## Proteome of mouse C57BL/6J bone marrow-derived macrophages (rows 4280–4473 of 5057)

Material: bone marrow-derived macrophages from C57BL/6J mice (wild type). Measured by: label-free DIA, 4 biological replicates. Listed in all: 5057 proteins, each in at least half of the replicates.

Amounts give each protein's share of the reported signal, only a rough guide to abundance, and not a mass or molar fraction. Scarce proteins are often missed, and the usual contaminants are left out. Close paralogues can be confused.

{"symbol": "Dcaf5", "accession": "Q80T85", "protein name": "DDB1- and CUL4-associated factor 5", "share (ppm)": 3.4, "seen in": "4/4"}
{"symbol": "Brat1", "accession": "Q8C3R1", "protein name": "Integrator complex assembly factor BRAT1", "share (ppm)": 3.4, "seen in": "3/4"}
{"symbol": "Map4k5", "accession": "Q8BPM2", "protein name": "Mitogen-activated protein kinase kinase kinase kinase 5", "share (ppm)": 3.4, "seen in": "4/4"}
{"symbol": "Ubqln4", "accession": "Q99NB8", "protein name": "Ubiquilin-4", "share (ppm)": 3.4, "seen in": "2/4"}
{"symbol": "Aplp2", "accession": "Q06335", "protein name": "Amyloid beta precursor like protein 2", "share (ppm)": 3.4, "seen in": "4/4"}
{"symbol": "Engase", "accession": "Q8BX80", "protein name": "Cytosolic endo-beta-N-acetylglucosaminidase", "share (ppm)": 3.4, "seen in": "3/4"}
{"symbol": "Psmg4", "accession": "P0C7N9", "protein name": "Proteasome assembly chaperone 4", "share (ppm)": 3.4, "seen in": "3/4"}
{"symbol": "Apobec1", "accession": "P51908", "protein name": "C->U-editing enzyme APOBEC-1", "share (ppm)": 3.4, "seen in": "4/4"}
{"symbol": "Fcgr4", "accession": "A0A0B4J1G0", "protein name": "Low affinity immunoglobulin gamma Fc region receptor III-A", "share (ppm)": 3.4, "seen in": "2/4"}
{"symbol": "Golga7", "accession": "Q91W53", "protein name": "Golgin subfamily A member 7", "share (ppm)": 3.4, "seen in": "4/4"}
{"symbol": "Ralbp1", "accession": "Q62172", "protein name": "RalA-binding protein 1", "share (ppm)": 3.4, "seen in": "4/4"}
{"symbol": "Slc25a17", "accession": "O70579", "protein name": "Peroxisomal membrane protein PMP34", "share (ppm)": 3.4, "seen in": "3/4"}
{"symbol": "Pisd", "accession": "Q8BSF4", "protein name": "Phosphatidylserine decarboxylase proenzyme, mitochondrial", "share (ppm)": 3.4, "seen in": "3/4"}
{"symbol": "Atp9b", "accession": "P98195", "protein name": "Probable phospholipid-transporting ATPase IIB", "share (ppm)": 3.4, "seen in": "3/4"}
{"symbol": "Stard3", "accession": "Q61542", "protein name": "StAR-related lipid transfer protein 3", "share (ppm)": 3.4, "seen in": "3/4"}
{"symbol": "Agpat4", "accession": "Q8K4X7", "protein name": "1-acyl-sn-glycerol-3-phosphate acyltransferase delta", "share (ppm)": 3.4, "seen in": "4/4"}
{"symbol": "Pnpla7", "accession": "A2AJ88", "protein name": "Patatin-like phospholipase domain-containing protein 7", "share (ppm)": 3.4, "seen in": "3/4"}
{"symbol": "Sos2", "accession": "Q02384", "protein name": "Son of sevenless homolog 2", "share (ppm)": 3.3, "seen in": "3/4"}
{"symbol": "Utp3", "accession": "Q9JI13", "protein name": "Something about silencing protein 10", "share (ppm)": 3.3, "seen in": "2/4"}
{"symbol": "Timm29", "accession": "Q8BGX2", "protein name": "Mitochondrial import inner membrane translocase subunit Tim29", "share (ppm)": 3.3, "seen in": "3/4"}
{"symbol": "Prkab1", "accession": "Q9R078", "protein name": "5'-AMP-activated protein kinase subunit beta-1", "share (ppm)": 3.3, "seen in": "4/4"}
{"symbol": "Snx16", "accession": "Q8C080", "protein name": "Sorting nexin-16", "share (ppm)": 3.3, "seen in": "2/4"}
{"symbol": "Elac2", "accession": "Q80Y81", "protein name": "Zinc phosphodiesterase ELAC protein 2", "share (ppm)": 3.3, "seen in": "4/4"}
{"symbol": "Ifit3", "accession": "Q64345", "protein name": "Interferon-induced protein with tetratricopeptide repeats 3", "share (ppm)": 3.3, "seen in": "2/4"}
{"symbol": "Unk", "accession": "Q8BL48", "protein name": "RING finger protein unkempt homolog", "share (ppm)": 3.3, "seen in": "4/4"}
{"symbol": "Ubxn7", "accession": "Q6P5G6", "protein name": "UBX domain-containing protein 7", "share (ppm)": 3.3, "seen in": "3/4"}
{"symbol": "Exoc6b", "accession": "A6H5Z3", "protein name": "Exocyst complex component 6B", "share (ppm)": 3.3, "seen in": "3/4"}
{"symbol": "Alox5", "accession": "P48999", "protein name": "Polyunsaturated fatty acid 5-lipoxygenase", "share (ppm)": 3.3, "seen in": "4/4"}
{"symbol": "Ptpn9", "accession": "O35239", "protein name": "Tyrosine-protein phosphatase non-receptor type 9", "share (ppm)": 3.3, "seen in": "3/4"}
{"symbol": "Ttl", "accession": "P38585", "protein name": "Tubulin--tyrosine ligase", "share (ppm)": 3.3, "seen in": "4/4"}
{"symbol": "Cdt1", "accession": "Q8R4E9", "protein name": "DNA replication factor Cdt1", "share (ppm)": 3.3, "seen in": "3/4"}
{"symbol": "Dock5", "accession": "B2RY04", "protein name": "Dedicator of cytokinesis protein 5", "share (ppm)": 3.3, "seen in": "4/4"}
{"symbol": "Rnf126", "accession": "Q91YL2", "protein name": "E3 ubiquitin-protein ligase RNF126", "share (ppm)": 3.3, "seen in": "2/4"}
{"symbol": "Wdr70", "accession": "Q3TWF6", "protein name": "WD repeat-containing protein 70", "share (ppm)": 3.3, "seen in": "4/4"}
{"symbol": "Hdac4", "accession": "Q6NZM9", "protein name": "Histone deacetylase 4", "share (ppm)": 3.3, "seen in": "4/4"}
{"symbol": "Sdad1", "accession": "Q80UZ2", "protein name": "Protein SDA1 homolog", "share (ppm)": 3.3, "seen in": "4/4"}
{"symbol": "Kif4", "accession": "P33174", "protein name": "Chromosome-associated kinesin KIF4", "share (ppm)": 3.3, "seen in": "4/4"}
{"symbol": "Abcb10", "accession": "Q9JI39", "protein name": "ATP-binding cassette sub-family B member 10, mitochondrial", "share (ppm)": 3.3, "seen in": "3/4"}
{"symbol": "Mipep", "accession": "A6H611", "protein name": "Mitochondrial intermediate peptidase", "share (ppm)": 3.3, "seen in": "4/4"}
{"symbol": "Phkb", "accession": "Q7TSH2", "protein name": "Phosphorylase b kinase regulatory subunit beta", "share (ppm)": 3.3, "seen in": "3/4"}
{"symbol": "Pdzd8", "accession": "B9EJ80", "protein name": "PDZ domain-containing protein 8", "share (ppm)": 3.2, "seen in": "4/4"}
{"symbol": "Tpx2", "accession": "A2APB8", "protein name": "Targeting protein for Xklp2", "share (ppm)": 3.2, "seen in": "2/4"}
{"symbol": "Exoc6", "accession": "Q8R313", "protein name": "Exocyst complex component 6", "share (ppm)": 3.2, "seen in": "3/4"}
{"symbol": "Qrsl1", "accession": "Q9CZN8", "protein name": "Glutamyl-tRNA(Gln) amidotransferase subunit A, mitochondrial", "share (ppm)": 3.2, "seen in": "3/4"}
{"symbol": "Terf2", "accession": "O35144", "protein name": "Telomeric repeat-binding factor 2", "share (ppm)": 3.2, "seen in": "4/4"}
{"symbol": "Sil1", "accession": "Q9EPK6", "protein name": "Nucleotide exchange factor SIL1", "share (ppm)": 3.2, "seen in": "3/4"}
{"symbol": "Cfap36", "accession": "Q8C6E0", "protein name": "Cilia- and flagella-associated protein 36", "share (ppm)": 3.2, "seen in": "3/4"}
{"symbol": "Scfd2", "accession": "Q8BTY8", "protein name": "Sec1 family domain-containing protein 2", "share (ppm)": 3.2, "seen in": "4/4"}
{"symbol": "Traf3ip3", "accession": "Q8C0G2", "protein name": "TRAF3-interacting JNK-activating modulator", "share (ppm)": 3.2, "seen in": "3/4"}
{"symbol": "Colec12", "accession": "Q8K4Q8", "protein name": "Collectin-12", "share (ppm)": 3.2, "seen in": "3/4"}
{"symbol": "Tcf25", "accession": "Q8R3L2", "protein name": "Ribosome quality control complex subunit TCF25", "share (ppm)": 3.2, "seen in": "4/4"}
{"symbol": "Lrsam1", "accession": "Q80ZI6", "protein name": "E3 ubiquitin-protein ligase LRSAM1", "share (ppm)": 3.2, "seen in": "3/4"}
{"symbol": "Polr3k", "accession": "Q9CQZ7", "protein name": "DNA-directed RNA polymerase III subunit RPC10", "share (ppm)": 3.2, "seen in": "4/4"}
{"symbol": "Rabggta", "accession": "Q9JHK4", "protein name": "Geranylgeranyl transferase type-2 subunit alpha", "share (ppm)": 3.2, "seen in": "3/4"}
{"symbol": "Pgs1", "accession": "Q8BHF7", "protein name": "CDP-diacylglycerol--glycerol-3-phosphate 3-phosphatidyltransferase, mitochondrial", "share (ppm)": 3.2, "seen in": "3/4"}
{"symbol": "Rhot2", "accession": "Q8JZN7", "protein name": "Mitochondrial Rho GTPase 2", "share (ppm)": 3.2, "seen in": "3/4"}
{"symbol": "Rbsn", "accession": "Q80Y56", "protein name": "Rabenosyn-5", "share (ppm)": 3.2, "seen in": "4/4"}
{"symbol": "Xpo4", "accession": "Q9ESJ0", "protein name": "Exportin-4", "share (ppm)": 3.2, "seen in": "3/4"}
{"symbol": "Fntb", "accession": "Q8K2I1", "protein name": "Protein farnesyltransferase subunit beta", "share (ppm)": 3.2, "seen in": "2/4"}
{"symbol": "Sdhaf1", "accession": "Q3U276", "protein name": "Succinate dehydrogenase assembly factor 1, mitochondrial", "share (ppm)": 3.2, "seen in": "3/4"}
{"symbol": "Cmc1", "accession": "Q9CPZ8", "protein name": "COX assembly mitochondrial protein homolog", "share (ppm)": 3.1, "seen in": "3/4"}
{"symbol": "Nipa1", "accession": "Q8BHK1", "protein name": "Magnesium transporter NIPA1", "share (ppm)": 3.1, "seen in": "3/4"}
{"symbol": "Clpb", "accession": "Q60649", "protein name": "Mitochondrial disaggregase", "share (ppm)": 3.1, "seen in": "3/4"}
{"symbol": "Arl6ip6", "accession": "Q8BH07", "protein name": "ADP-ribosylation factor-like protein 6-interacting protein 6", "share (ppm)": 3.1, "seen in": "3/4"}
{"symbol": "Tango2", "accession": "P54797", "protein name": "Transport and Golgi organization 2 homolog", "share (ppm)": 3.1, "seen in": "2/4"}
{"symbol": "Gcsh", "accession": "Q91WK5", "protein name": "Glycine cleavage system H protein, mitochondrial", "share (ppm)": 3.1, "seen in": "2/4"}
{"symbol": "Tent4b", "accession": "Q68ED3", "protein name": "Terminal nucleotidyltransferase 4B", "share (ppm)": 3.1, "seen in": "3/4"}
{"symbol": "Ctc1", "accession": "Q5SUQ9", "protein name": "CST complex subunit CTC1", "share (ppm)": 3.1, "seen in": "4/4"}
{"symbol": "Selenot", "accession": "P62342", "protein name": "Thioredoxin reductase-like selenoprotein T", "share (ppm)": 3.1, "seen in": "2/4"}
{"symbol": "Phactr4", "accession": "Q501J7", "protein name": "Phosphatase and actin regulator 4", "share (ppm)": 3.1, "seen in": "4/4"}
{"symbol": "Nmt2", "accession": "O70311", "protein name": "Glycylpeptide N-tetradecanoyltransferase 2", "share (ppm)": 3.1, "seen in": "4/4"}
{"symbol": "Trir", "accession": "Q9D735", "protein name": "Telomerase RNA component interacting RNase", "share (ppm)": 3.1, "seen in": "3/4"}
{"symbol": "Smpd2", "accession": "O70572", "protein name": "Sphingomyelin phosphodiesterase 2", "share (ppm)": 3.1, "seen in": "4/4"}
{"symbol": "Gins1", "accession": "Q9CZ15", "protein name": "DNA replication complex GINS protein PSF1", "share (ppm)": 3.1, "seen in": "3/4"}
{"symbol": "Inpp5b", "accession": "Q8K337", "protein name": "Type II inositol 1,4,5-trisphosphate 5-phosphatase", "share (ppm)": 3.1, "seen in": "3/4"}
{"symbol": "Trmt1l", "accession": "A2RSY6", "protein name": "tRNA (guanine(27)-N(2))-dimethyltransferase", "share (ppm)": 3.1, "seen in": "4/4"}
{"symbol": "Bpnt2", "accession": "Q80V26", "protein name": "Golgi-resident adenosine 3',5'-bisphosphate 3'-phosphatase", "share (ppm)": 3.1, "seen in": "2/4"}
{"symbol": "Nrm", "accession": "Q8VC65", "protein name": "Nurim", "share (ppm)": 3.1, "seen in": "2/4"}
{"symbol": "Znf385a", "accession": "Q8VD12", "protein name": "Zinc finger protein 385A", "share (ppm)": 3.1, "seen in": "3/4"}
{"symbol": "Zc2hc1a", "accession": "Q8BJH1", "protein name": "Zinc finger C2HC domain-containing protein 1A", "share (ppm)": 3.1, "seen in": "4/4"}
{"symbol": "Rab13", "accession": "Q9DD03", "protein name": "Ras-related protein Rab-13", "share (ppm)": 3.1, "seen in": "4/4"}
{"symbol": "Ddx51", "accession": "Q6P9R1", "protein name": "ATP-dependent RNA helicase DDX51", "share (ppm)": 3.1, "seen in": "4/4"}
{"symbol": "Pan3", "accession": "Q640Q5", "protein name": "PAN2-PAN3 deadenylation complex subunit Pan3", "share (ppm)": 3, "seen in": "3/4"}
{"symbol": "Ndufaf1", "accession": "Q9CWX2", "protein name": "Complex I intermediate-associated protein 30, mitochondrial", "share (ppm)": 3, "seen in": "4/4"}
{"symbol": "Hspg2", "accession": "Q05793", "protein name": "Basement membrane-specific heparan sulfate proteoglycan core protein", "share (ppm)": 3, "seen in": "2/4"}
{"symbol": "Nvl", "accession": "Q9DBY8", "protein name": "Nuclear valosin-containing protein-like", "share (ppm)": 3, "seen in": "4/4"}
{"symbol": "Caap1", "accession": "Q8VDY9", "protein name": "Caspase activity and apoptosis inhibitor 1", "share (ppm)": 3, "seen in": "4/4"}
{"symbol": "Dse", "accession": "Q8BLI4", "protein name": "Dermatan-sulfate epimerase", "share (ppm)": 3, "seen in": "3/4"}
{"symbol": "Trrap", "accession": "Q80YV3", "protein name": "Transformation/transcription domain-associated protein", "share (ppm)": 3, "seen in": "3/4"}
{"symbol": "Casp6", "accession": "O08738", "protein name": "Caspase-6", "share (ppm)": 3, "seen in": "2/4"}
{"symbol": "Phaf1", "accession": "Q922R1", "protein name": "Phagosome assembly factor 1", "share (ppm)": 3, "seen in": "2/4"}
{"symbol": "Coa3", "accession": "Q9D2R6", "protein name": "Cytochrome c oxidase assembly factor 3 homolog, mitochondrial", "share (ppm)": 3, "seen in": "3/4"}
{"symbol": "Mdc1", "accession": "Q5PSV9", "protein name": "Mediator of DNA damage checkpoint protein 1", "share (ppm)": 3, "seen in": "3/4"}
{"symbol": "Pagr1a", "accession": "Q99L02", "protein name": "PAXIP1-associated glutamate-rich protein 1A", "share (ppm)": 3, "seen in": "4/4"}
{"symbol": "Pabir1", "accession": "Q9DB52", "protein name": "P2R1A-PPP2R2A-interacting phosphatase regulator 1", "share (ppm)": 3, "seen in": "4/4"}
{"symbol": "Cryzl1", "accession": "Q921W4", "protein name": "Quinone oxidoreductase-like protein 1", "share (ppm)": 3, "seen in": "3/4"}
{"symbol": "Dctn5", "accession": "Q9QZB9", "protein name": "Dynactin subunit 5", "share (ppm)": 3, "seen in": "3/4"}
{"symbol": "Hccs", "accession": "P53702", "protein name": "Holocytochrome c-type synthase", "share (ppm)": 3, "seen in": "2/4"}
{"symbol": "Ppil3", "accession": "Q9D6L8", "protein name": "Peptidyl-prolyl cis-trans isomerase-like 3", "share (ppm)": 3, "seen in": "3/4"}
{"symbol": "Ak1", "accession": "Q9R0Y5", "protein name": "Adenylate kinase isoenzyme 1", "share (ppm)": 3, "seen in": "4/4"}
{"symbol": "Rnaseh2a", "accession": "Q9CWY8", "protein name": "Ribonuclease H2 subunit A", "share (ppm)": 3, "seen in": "3/4"}
{"symbol": "Hddc2", "accession": "Q3SXD3", "protein name": "5'-deoxynucleotidase HDDC2", "share (ppm)": 3, "seen in": "3/4"}
{"symbol": "Ovca2", "accession": "Q9D7E3", "protein name": "Esterase OVCA2", "share (ppm)": 3, "seen in": "3/4"}
{"symbol": "Trim33", "accession": "Q99PP7", "protein name": "E3 ubiquitin-protein ligase TRIM33", "share (ppm)": 3, "seen in": "4/4"}
{"symbol": "Spen", "accession": "Q62504", "protein name": "Msx2-interacting protein", "share (ppm)": 3, "seen in": "4/4"}
{"symbol": "Taf4b", "accession": "G5E8Z2", "protein name": "Transcription initiation factor TFIID subunit 4B", "share (ppm)": 3, "seen in": "4/4"}
{"symbol": "Papola", "accession": "Q61183", "protein name": "Poly(A) polymerase alpha", "share (ppm)": 3, "seen in": "2/4"}
{"symbol": "Dnajc16", "accession": "Q80TN4", "protein name": "DnaJ homolog subfamily C member 16", "share (ppm)": 3, "seen in": "2/4"}
{"symbol": "Ino80", "accession": "Q6ZPV2", "protein name": "Chromatin-remodeling ATPase INO80", "share (ppm)": 3, "seen in": "4/4"}
{"symbol": "Plekhm2", "accession": "Q80TQ5", "protein name": "Pleckstrin homology domain-containing family M member 2", "share (ppm)": 3, "seen in": "3/4"}
{"symbol": "Rnf149", "accession": "Q3U2C5", "protein name": "E3 ubiquitin-protein ligase RNF149", "share (ppm)": 3, "seen in": "4/4"}
{"symbol": "Trappc10", "accession": "Q3TLI0", "protein name": "Trafficking protein particle complex subunit 10", "share (ppm)": 2.9, "seen in": "2/4"}
{"symbol": "Med4", "accession": "Q9CQA5", "protein name": "Mediator of RNA polymerase II transcription subunit 4", "share (ppm)": 2.9, "seen in": "3/4"}
{"symbol": "Chid1", "accession": "Q922Q9", "protein name": "Chitinase domain-containing protein 1", "share (ppm)": 2.9, "seen in": "4/4"}
{"symbol": "Bag5", "accession": "Q8CI32", "protein name": "BAG family molecular chaperone regulator 5", "share (ppm)": 2.9, "seen in": "4/4"}
{"symbol": "Tprg1l", "accession": "Q9DBS2", "protein name": "Tumor protein p63-regulated gene 1-like protein", "share (ppm)": 2.9, "seen in": "4/4"}
{"symbol": "Steep1", "accession": "Q8VDP2", "protein name": "STING ER exit protein", "share (ppm)": 2.9, "seen in": "2/4"}
{"symbol": "Fto", "accession": "Q8BGW1", "protein name": "Alpha-ketoglutarate-dependent dioxygenase FTO", "share (ppm)": 2.9, "seen in": "2/4"}
{"symbol": "Chaf1b", "accession": "Q9D0N7", "protein name": "Chromatin assembly factor 1 subunit B", "share (ppm)": 2.9, "seen in": "4/4"}
{"symbol": "Tbcel", "accession": "Q8C5W3", "protein name": "Tubulin-specific chaperone cofactor E-like protein", "share (ppm)": 2.9, "seen in": "3/4"}
{"symbol": "Sqle", "accession": "P52019", "protein name": "Squalene monooxygenase", "share (ppm)": 2.9, "seen in": "4/4"}
{"symbol": "Hspa1l", "accession": "P16627", "protein name": "Heat shock 70 kDa protein 1-like", "share (ppm)": 2.9, "seen in": "2/4"}
{"symbol": "Cyp4f3", "accession": "Q99N16", "protein name": "Cytochrome P450 4F3", "share (ppm)": 2.9, "seen in": "3/4"}
{"symbol": "Agpat3", "accession": "Q9D517", "protein name": "1-acyl-sn-glycerol-3-phosphate acyltransferase gamma", "share (ppm)": 2.9, "seen in": "2/4"}
{"symbol": "Rhbdd1", "accession": "Q8BHC7", "protein name": "Rhomboid-related protein 4", "share (ppm)": 2.9, "seen in": "2/4"}
{"symbol": "Rnf214", "accession": "Q8BFU3", "protein name": "RING finger protein 214", "share (ppm)": 2.9, "seen in": "4/4"}
{"symbol": "Jade2", "accession": "Q6ZQF7", "protein name": "E3 ubiquitin-protein ligase Jade-2", "share (ppm)": 2.9, "seen in": "3/4"}
{"symbol": "Serpinb8", "accession": "O08800", "protein name": "Serpin B8", "share (ppm)": 2.9, "seen in": "3/4"}
{"symbol": "Tapt1", "accession": "Q4VBD2", "protein name": "Transmembrane anterior posterior transformation protein 1", "share (ppm)": 2.9, "seen in": "3/4"}
{"symbol": "Txndc15", "accession": "Q6P6J9", "protein name": "Thioredoxin domain-containing protein 15", "share (ppm)": 2.9, "seen in": "4/4"}
{"symbol": "Pcnt", "accession": "P48725", "protein name": "Pericentrin", "share (ppm)": 2.9, "seen in": "3/4"}
{"symbol": "Cks1b", "accession": "P61025", "protein name": "Cyclin-dependent kinases regulatory subunit 1", "share (ppm)": 2.9, "seen in": "3/4"}
{"symbol": "Rnf123", "accession": "Q5XPI3", "protein name": "E3 ubiquitin-protein ligase RNF123", "share (ppm)": 2.9, "seen in": "2/4"}
{"symbol": "Oxsm", "accession": "Q9D404", "protein name": "3-oxoacyl-[acyl-carrier-protein] synthase, mitochondrial", "share (ppm)": 2.8, "seen in": "2/4"}
{"symbol": "Slc16a1", "accession": "P53986", "protein name": "Monocarboxylate transporter 1", "share (ppm)": 2.8, "seen in": "3/4"}
{"symbol": "Rbm19", "accession": "Q8R3C6", "protein name": "Probable RNA-binding protein 19", "share (ppm)": 2.8, "seen in": "4/4"}
{"symbol": "Znf143", "accession": "O70230", "protein name": "Zinc finger protein 143", "share (ppm)": 2.8, "seen in": "3/4"}
{"symbol": "Oasl2", "accession": "Q9Z2F2", "protein name": "2'-5'-oligoadenylate synthase-like protein 2", "share (ppm)": 2.8, "seen in": "2/4"}
{"symbol": "Nubpl", "accession": "Q9CWD8", "protein name": "Iron-sulfur cluster transfer protein NUBPL", "share (ppm)": 2.8, "seen in": "2/4"}
{"symbol": "Q8K039", "accession": "Q8K039", "protein name": "Uncharacterized protein KIAA1143 homolog", "share (ppm)": 2.8, "seen in": "3/4"}
{"symbol": "Smg8", "accession": "Q8VE18", "protein name": "Nonsense-mediated mRNA decay factor SMG8", "share (ppm)": 2.8, "seen in": "3/4"}
{"symbol": "Rpp30", "accession": "O88796", "protein name": "Ribonuclease P protein subunit p30", "share (ppm)": 2.8, "seen in": "4/4"}
{"symbol": "Kdsr", "accession": "Q6GV12", "protein name": "3-ketodihydrosphingosine reductase", "share (ppm)": 2.8, "seen in": "4/4"}
{"symbol": "Abl2", "accession": "Q4JIM5", "protein name": "Tyrosine-protein kinase ABL2", "share (ppm)": 2.8, "seen in": "4/4"}
{"symbol": "Ankrd52", "accession": "Q8BTI7", "protein name": "Serine/threonine-protein phosphatase 6 regulatory ankyrin repeat subunit C", "share (ppm)": 2.8, "seen in": "3/4"}
{"symbol": "Fmn1", "accession": "Q05860", "protein name": "Formin-1", "share (ppm)": 2.8, "seen in": "3/4"}
{"symbol": "Nudt3", "accession": "Q9JI46", "protein name": "Diphosphoinositol polyphosphate phosphohydrolase 1", "share (ppm)": 2.8, "seen in": "3/4"}
{"symbol": "Mbnl1", "accession": "Q9JKP5", "protein name": "Muscleblind-like protein 1", "share (ppm)": 2.8, "seen in": "3/4"}
{"symbol": "Virma", "accession": "A2AIV2", "protein name": "Protein virilizer homolog", "share (ppm)": 2.8, "seen in": "4/4"}
{"symbol": "Mrtfa", "accession": "Q8K4J6", "protein name": "Myocardin-related transcription factor A", "share (ppm)": 2.8, "seen in": "4/4"}
{"symbol": "Sra1", "accession": "Q80VJ2", "protein name": "Steroid receptor RNA activator 1", "share (ppm)": 2.8, "seen in": "4/4"}
{"symbol": "Nt5c3b", "accession": "Q3UFY7", "protein name": "7-methylguanosine phosphate-specific 5'-nucleotidase", "share (ppm)": 2.8, "seen in": "2/4"}
{"symbol": "Dennd1b", "accession": "Q3U1T9", "protein name": "DENN domain-containing protein 1B", "share (ppm)": 2.8, "seen in": "3/4"}
{"symbol": "Rin2", "accession": "Q9D684", "protein name": "Ras and Rab interactor 2", "share (ppm)": 2.8, "seen in": "3/4"}
{"symbol": "Kif11", "accession": "Q6P9P6", "protein name": "Kinesin-like protein KIF11", "share (ppm)": 2.8, "seen in": "2/4"}
{"symbol": "Xpo7", "accession": "Q9EPK7", "protein name": "Exportin-7", "share (ppm)": 2.8, "seen in": "2/4"}
{"symbol": "Aars2", "accession": "Q14CH7", "protein name": "Alanine--tRNA ligase, mitochondrial", "share (ppm)": 2.7, "seen in": "4/4"}
{"symbol": "Rpusd4", "accession": "Q9CWX4", "protein name": "Pseudouridylate synthase RPUSD4, mitochondrial", "share (ppm)": 2.7, "seen in": "2/4"}
{"symbol": "Ap3s2", "accession": "Q8BSZ2", "protein name": "AP-3 complex subunit sigma-2", "share (ppm)": 2.7, "seen in": "2/4"}
{"symbol": "Racgap1", "accession": "Q9WVM1", "protein name": "Rac GTPase-activating protein 1", "share (ppm)": 2.7, "seen in": "2/4"}
{"symbol": "Tdrd7", "accession": "Q8K1H1", "protein name": "Tudor domain-containing protein 7", "share (ppm)": 2.7, "seen in": "4/4"}
{"symbol": "Plau", "accession": "P06869", "protein name": "Urokinase-type plasminogen activator", "share (ppm)": 2.7, "seen in": "3/4"}
{"symbol": "Elp2", "accession": "Q91WG4", "protein name": "Elongator complex protein 2", "share (ppm)": 2.7, "seen in": "4/4"}
{"symbol": "Custos", "accession": "Q3UY34", "protein name": "Protein CUSTOS", "share (ppm)": 2.7, "seen in": "4/4"}
{"symbol": "Pak4", "accession": "Q8BTW9", "protein name": "Serine/threonine-protein kinase PAK 4", "share (ppm)": 2.7, "seen in": "4/4"}
{"symbol": "Akap1", "accession": "O08715", "protein name": "A-kinase anchor protein 1, mitochondrial", "share (ppm)": 2.7, "seen in": "3/4"}
{"symbol": "Nudt14", "accession": "Q9D142", "protein name": "Uridine diphosphate glucose pyrophosphatase NUDT14", "share (ppm)": 2.7, "seen in": "3/4"}
{"symbol": "Sco2", "accession": "Q8VCL2", "protein name": "Protein SCO2 homolog, mitochondrial", "share (ppm)": 2.7, "seen in": "4/4"}
{"symbol": "Atp2c1", "accession": "Q80XR2", "protein name": "Calcium-transporting ATPase type 2C member 1", "share (ppm)": 2.7, "seen in": "3/4"}
{"symbol": "Tyms", "accession": "P07607", "protein name": "Thymidylate synthase", "share (ppm)": 2.7, "seen in": "4/4"}
{"symbol": "Fbxo28", "accession": "Q8BIG4", "protein name": "F-box only protein 28", "share (ppm)": 2.7, "seen in": "3/4"}
{"symbol": "Aatk", "accession": "Q80YE4", "protein name": "Serine/threonine-protein kinase LMTK1", "share (ppm)": 2.7, "seen in": "4/4"}
{"symbol": "Setdb1", "accession": "O88974", "protein name": "Histone-lysine N-methyltransferase SETDB1", "share (ppm)": 2.7, "seen in": "2/4"}
{"symbol": "Gstz1", "accession": "Q9WVL0", "protein name": "Maleylacetoacetate isomerase", "share (ppm)": 2.7, "seen in": "2/4"}
{"symbol": "Fbxo3", "accession": "Q9DC63", "protein name": "F-box only protein 3", "share (ppm)": 2.7, "seen in": "4/4"}
{"symbol": "Nkrf", "accession": "Q8BY02", "protein name": "NF-kappa-B-repressing factor", "share (ppm)": 2.7, "seen in": "2/4"}
{"symbol": "Mbd1", "accession": "Q9Z2E2", "protein name": "Methyl-CpG-binding domain protein 1", "share (ppm)": 2.7, "seen in": "4/4"}
{"symbol": "Rmc1", "accession": "Q8VC42", "protein name": "Regulator of MON1-CCZ1 complex", "share (ppm)": 2.7, "seen in": "3/4"}
{"symbol": "Q8VE95", "accession": "Q8VE95", "protein name": "UPF0598 protein C8orf82 homolog", "share (ppm)": 2.7, "seen in": "3/4"}
{"symbol": "H2-T23", "accession": "P06339", "protein name": "H-2 class I histocompatibility antigen, D-37 alpha chain", "share (ppm)": 2.7, "seen in": "3/4"}
{"symbol": "Ehmt1", "accession": "Q5DW34", "protein name": "Histone-lysine N-methyltransferase EHMT1", "share (ppm)": 2.7, "seen in": "4/4"}
{"symbol": "Galm", "accession": "Q8K157", "protein name": "Galactose mutarotase", "share (ppm)": 2.7, "seen in": "2/4"}
{"symbol": "Rwdd1", "accession": "Q9CQK7", "protein name": "RWD domain-containing protein 1", "share (ppm)": 2.7, "seen in": "3/4"}
{"symbol": "Plbd1", "accession": "Q8VCI0", "protein name": "Phospholipase B-like 1", "share (ppm)": 2.7, "seen in": "2/4"}
{"symbol": "Slc29a3", "accession": "Q99P65", "protein name": "Equilibrative nucleoside transporter 3", "share (ppm)": 2.7, "seen in": "3/4"}
{"symbol": "Eif1ad", "accession": "Q3THJ3", "protein name": "Probable RNA-binding protein EIF1AD", "share (ppm)": 2.6, "seen in": "3/4"}
{"symbol": "Pex11b", "accession": "Q9Z210", "protein name": "Peroxisomal membrane protein 11B", "share (ppm)": 2.6, "seen in": "3/4"}
{"symbol": "Mrpl49", "accession": "Q9CQ40", "protein name": "Large ribosomal subunit protein mL49", "share (ppm)": 2.6, "seen in": "2/4"}
{"symbol": "Lrrc58", "accession": "Q3UGP9", "protein name": "Leucine-rich repeat-containing protein 58", "share (ppm)": 2.6, "seen in": "4/4"}
{"symbol": "Camkk2", "accession": "Q8C078", "protein name": "Calcium/calmodulin-dependent protein kinase kinase 2", "share (ppm)": 2.6, "seen in": "3/4"}
{"symbol": "Eri1", "accession": "Q7TMF2", "protein name": "3'-5' exoribonuclease 1", "share (ppm)": 2.6, "seen in": "3/4"}
{"symbol": "Supv3l1", "accession": "Q80YD1", "protein name": "ATP-dependent RNA helicase SUPV3L1, mitochondrial", "share (ppm)": 2.6, "seen in": "3/4"}
{"symbol": "Tmem222", "accession": "Q8BVA2", "protein name": "Transmembrane protein 222", "share (ppm)": 2.6, "seen in": "4/4"}
{"symbol": "Sfxn2", "accession": "Q925N2", "protein name": "Sideroflexin-2", "share (ppm)": 2.6, "seen in": "2/4"}